APZ42_021690 – Guanine nucleotide binding protein, q polypeptide in Daphnia magna

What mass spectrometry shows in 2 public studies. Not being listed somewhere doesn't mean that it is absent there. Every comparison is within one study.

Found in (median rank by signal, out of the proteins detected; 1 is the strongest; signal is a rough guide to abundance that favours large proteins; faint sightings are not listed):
  gut	rank 520 of 5000 (1 study)
  whole body	rank 710 of 4400 (1 study)
  whole organism	rank 1200 of 2300 (1 study)